NCU01728 6-phosphofructo-2-kinase in Neurospora crassa

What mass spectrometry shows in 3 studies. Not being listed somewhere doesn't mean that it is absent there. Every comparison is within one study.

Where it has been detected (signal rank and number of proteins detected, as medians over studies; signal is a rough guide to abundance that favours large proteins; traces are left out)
- conidia	rank 1000 of 3600 (1 study)
- cultured cells	rank 1500 of 3200 (2 studies, 1200 to 1900)
- mycelium	rank 2100 of 3600 (1 study)